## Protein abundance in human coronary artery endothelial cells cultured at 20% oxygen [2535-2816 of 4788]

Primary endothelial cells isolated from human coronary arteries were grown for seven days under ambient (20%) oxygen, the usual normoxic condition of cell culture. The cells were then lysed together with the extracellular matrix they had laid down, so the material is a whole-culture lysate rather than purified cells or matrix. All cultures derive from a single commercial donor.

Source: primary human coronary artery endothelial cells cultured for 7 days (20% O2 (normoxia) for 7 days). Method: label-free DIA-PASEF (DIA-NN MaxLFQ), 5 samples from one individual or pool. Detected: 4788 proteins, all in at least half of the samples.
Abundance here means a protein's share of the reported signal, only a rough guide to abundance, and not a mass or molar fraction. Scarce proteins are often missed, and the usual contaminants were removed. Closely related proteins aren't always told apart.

2535. MGAT2	42 ppm
2536. RRP1B	42 ppm
2537. FOXK1	42 ppm
2538. NT5DC2	42 ppm
2539. SMTN	42 ppm
2540. MAK16	42 ppm
2541. PNPO	42 ppm
2542. ERC1	42 ppm
2543. FAM50A	42 ppm
2544. DCUN1D1	42 ppm
2545. VPS45	42 ppm
2546. DYNLT3	42 ppm
2547. MRPL23	42 ppm
2548. BIN1	42 ppm
2549. TMED1	42 ppm
2550. MRPL19	42 ppm
2551. SNRK	42 ppm
2552. PPP6C	42 ppm
2553. CCS	42 ppm
2554. TMEM11	42 ppm
2555. FILIP1L	42 ppm, seen in 4 of 5
2556. RPA2	42 ppm
2557. DERA	41 ppm
2558. EPS15L1	41 ppm
2559. THOC2	41 ppm
2560. VPS36	41 ppm
2561. ACOX3	41 ppm
2562. IAH1	41 ppm
2563. SLC1A5	41 ppm
2564. PTGS1	41 ppm, seen in 4 of 5
2565. MTX1	41 ppm
2566. PHLDB1	41 ppm
2567. UQCRH	41 ppm
2568. STX4	41 ppm
2569. IRF3	41 ppm
2570. SLC35B2	41 ppm
2571. POLDIP3	41 ppm
2572. GRN	41 ppm
2573. MRPS22	41 ppm
2574. KYAT3	41 ppm
2575. WDR5	41 ppm
2576. ARMC1	41 ppm
2577. SPPL2A	41 ppm
2578. DDI2	41 ppm
2579. TRIR	41 ppm, seen in 4 of 5
2580. MECP2	41 ppm
2581. ZPR1	41 ppm
2582. ACY1	41 ppm
2583. LUC7L	41 ppm
2584. RRP12	41 ppm
2585. ABCF3	41 ppm
2586. DNMBP	41 ppm
2587. DTD1	41 ppm
2588. NUDCD2	41 ppm
2589. CLCC1	41 ppm
2590. JMJD6	41 ppm
2591. EML3	41 ppm
2592. PTPRF	41 ppm, seen in 4 of 5
2593. FUNDC2	41 ppm
2594. NUP188	41 ppm
2595. EMC8	41 ppm
2596. RABGGTB	41 ppm
2597. NRBP1	41 ppm
2598. XRCC4	41 ppm
2599. RHOJ	41 ppm
2600. YME1L1	40 ppm
2601. DDX47	40 ppm
2602. ASB6	40 ppm, seen in 4 of 5
2603. UBQLN2	40 ppm
2604. LAMTOR3	40 ppm
2605. BAG5	40 ppm
2606. GGCX	40 ppm
2607. TECR	40 ppm
2608. VKORC1L1	40 ppm
2609. TP53BP1	40 ppm
2610. AFAP1L1	40 ppm
2611. NXN	40 ppm
2612. PRRC2A	40 ppm
2613. TNFRSF10B	40 ppm
2614. MRPL53	40 ppm
2615. PHF6	40 ppm
2616. TK2	40 ppm, seen in 3 of 5
2617. WDR12	40 ppm
2618. DNAJC2	40 ppm
2619. GABARAP/GABARAPL1	40 ppm, seen in 4 of 5
2620. CTCF	40 ppm
2621. SDF2L1	40 ppm
2622. PRKAG1	40 ppm
2623. C8orf82	40 ppm
2624. MINPP1	40 ppm
2625. FAF1	40 ppm
2626. GADD45GIP1	40 ppm
2627. PTGES2	40 ppm
2628. SEPTIN8	39 ppm
2629. SCYL1	39 ppm
2630. PDHX	39 ppm
2631. CAV2	39 ppm
2632. COMMD6	39 ppm
2633. MRPS15	39 ppm
2634. MRPS6	39 ppm
2635. TSNAX	39 ppm
2636. QSOX2	39 ppm
2637. PPIG	39 ppm
2638. CDH2	39 ppm
2639. CLIP1	39 ppm
2640. EXOC6B	39 ppm
2641. GATAD2B	39 ppm, seen in 4 of 5
2642. RRP1	39 ppm
2643. RPIA	39 ppm
2644. NAGLU	39 ppm
2645. NUFIP2	39 ppm
2646. GJA4	39 ppm
2647. NCBP1	39 ppm
2648. MTX2	39 ppm
2649. SDF4	39 ppm
2650. DNASE2	39 ppm
2651. PPP1R13L	39 ppm
2652. USP15	39 ppm
2653. WBP2	39 ppm
2654. CDK5RAP3	39 ppm
2655. WDR82	39 ppm
2656. KIF13B	39 ppm
2657. CPNE2	39 ppm
2658. ABLIM3	39 ppm
2659. KRAS	39 ppm
2660. MGAT1	39 ppm
2661. NDUFAF3	39 ppm
2662. CDK17	39 ppm
2663. SELENON	39 ppm
2664. GSDME	39 ppm
2665. DAG1	39 ppm
2666. DHRS4L2/DHRS4	39 ppm
2667. CHP1	38 ppm
2668. RRP9	38 ppm
2669. MGLL	38 ppm
2670. CTBP2	38 ppm
2671. TCIRG1	38 ppm
2672. GIGYF2	38 ppm
2673. NADSYN1	38 ppm
2674. TMX4	38 ppm
2675. KDELR2	38 ppm
2676. PIGK	38 ppm
2677. USP47	38 ppm
2678. CYRIA	38 ppm
2679. PPP1R2	38 ppm
2680. ACACA	38 ppm
2681. MRPL43	38 ppm
2682. ALG2	38 ppm
2683. WDR43	38 ppm
2684. MAPKAPK2	38 ppm
2685. TSPAN9	38 ppm
2686. TOMM7	38 ppm
2687. KCMF1	38 ppm
2688. HERC4	38 ppm
2689. HBS1L	38 ppm
2690. AKT1S1	38 ppm
2691. RPS6KA3	38 ppm
2692. TBC1D24	38 ppm
2693. LRRFIP2	38 ppm
2694. TMED3	38 ppm
2695. POLR2B	38 ppm
2696. CC2D1A	38 ppm
2697. CRAT	37 ppm
2698. TRIM16	37 ppm
2699. DNM3	37 ppm
2700. SNX5	37 ppm
2701. WASL	37 ppm
2702. PKN1	37 ppm
2703. CMBL	37 ppm
2704. DUSP3	37 ppm
2705. MTMR9	37 ppm
2706. NAPG	37 ppm
2707. CCN1	37 ppm
2708. RIPOR1	37 ppm
2709. PRKCA	37 ppm
2710. PDCL3	37 ppm
2711. GOLGA2	37 ppm
2712. TBCE	37 ppm
2713. UBL4A	37 ppm
2714. TBC1D15	37 ppm
2715. YLPM1	37 ppm
2716. LDAH	37 ppm
2717. POGLUT1	37 ppm
2718. COMMD8	37 ppm, seen in 4 of 5
2719. AASDHPPT	37 ppm
2720. OCRL	37 ppm
2721. LACTB	37 ppm
2722. MTOR	37 ppm
2723. TAOK2	37 ppm
2724. PREX1	37 ppm
2725. BCAM	37 ppm
2726. WDR44	37 ppm
2727. RRAGB/RRAGA	37 ppm
2728. PSME3IP1	37 ppm
2729. NDUFB1	37 ppm
2730. GLT8D1	37 ppm
2731. PCDH10	37 ppm
2732. PI4K2A	37 ppm, seen in 4 of 5
2733. HSPA4L	37 ppm
2734. RFTN1	37 ppm
2735. HECTD1	37 ppm
2736. MPRIP	37 ppm
2737. HSPA13	37 ppm
2738. CDC42BPB	37 ppm
2739. TRIP4	37 ppm
2740. CLASP1	37 ppm
2741. NIT1	37 ppm
2742. COASY	37 ppm
2743. CSNK1D/CSNK1E	37 ppm
2744. MCM2	37 ppm
2745. NIP7	36 ppm
2746. UBAP2	36 ppm
2747. TBC1D9B	36 ppm
2748. STK25	36 ppm
2749. STAM	36 ppm
2750. DHX30	36 ppm
2751. NDUFS6	36 ppm
2752. CAMK2G	36 ppm
2753. GABARAPL2	36 ppm
2754. RAB27A	36 ppm
2755. EMC7	36 ppm, seen in 4 of 5
2756. LZTFL1	36 ppm
2757. TKFC	36 ppm
2758. TCAF2	36 ppm
2759. SYAP1	36 ppm
2760. BGN	36 ppm
2761. TRAPPC5	36 ppm
2762. PPT2	36 ppm
2763. CCNY	36 ppm
2764. HINT2	36 ppm
2765. LIMCH1	36 ppm
2766. PDS5A	36 ppm
2767. SPECC1L	36 ppm
2768. UBFD1	36 ppm
2769. SNAPIN	36 ppm
2770. CHMP5	36 ppm
2771. CIAO1	36 ppm
2772. CDC73	36 ppm
2773. GOLGA7	36 ppm
2774. BUD31	36 ppm
2775. MRPL50	36 ppm
2776. PRPF3	36 ppm
2777. TBL1XR1	36 ppm
2778. CTHRC1	36 ppm
2779. GBP1	36 ppm
2780. ERGIC3	36 ppm
2781. AGO2	36 ppm
2782. FGD5	36 ppm
2783. BNIP1	36 ppm
2784. LNPEP	36 ppm
2785. RPP30	36 ppm
2786. USP48	36 ppm
2787. GPKOW	36 ppm
2788. MRPL4	35 ppm
2789. OS9	35 ppm
2790. WLS	35 ppm
2791. EXOC3	35 ppm
2792. DPYSL4	35 ppm
2793. ACOX1	35 ppm
2794. THOC3	35 ppm
2795. NPC1	35 ppm
2796. HIGD2A	35 ppm
2797. VAMP7	35 ppm
2798. MRPL18	35 ppm
2799. NUP37	35 ppm
2800. GGA1	35 ppm
2801. SMAD4	35 ppm
2802. WDR26	35 ppm
2803. SCAMP2	35 ppm
2804. YAP1	35 ppm
2805. SRGN	35 ppm
2806. SNX18	35 ppm
2807. MECR	35 ppm
2808. TBCC	35 ppm
2809. CACNA2D1	35 ppm
2810. RASA1	35 ppm
2811. GIT2	35 ppm
2812. BLOC1S2	35 ppm, seen in 4 of 5
2813. NLE1	35 ppm
2814. PTBP3	35 ppm
2815. ANKRD50	35 ppm
2816. SEL1L	35 ppm